Title: EF-hand calcium-binding domain-containing protein 5 (Efcab5), Mus musculus

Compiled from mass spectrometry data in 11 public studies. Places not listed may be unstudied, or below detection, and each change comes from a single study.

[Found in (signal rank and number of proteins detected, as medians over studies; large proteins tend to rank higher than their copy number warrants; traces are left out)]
* IMG microglial cells; rank 1600 of 8100 (1 study)
* sperm; rank 1400 of 4600 (2 studies, 1300 to 1600)
* testis; rank 1800 of 5200 (5 studies, 1000 to 2800)
* round spermatids; rank 2600 of 6100 (2 studies, 2000 to 3200)
* spermatocytes; rank 2900 of 7000 (1 study)
* spermatogonia; rank 3800 of 7300 (1 study)

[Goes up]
* interleukin-4 (24 h) vs untreated, in Kdm5b knockout cells [immortalized adult-derived mouse microglial (IMG) cells]: 1.8× (n=3)
* early diplotene vs late pachytene spermatocytes [sorted male germ cells from mouse testis]: 2.2× (n=3)

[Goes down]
* NHWD870 (4 mg/kg, 3 weeks) vs untreated [testis of six-week-old male C57 mice]: 1.7× (n=3)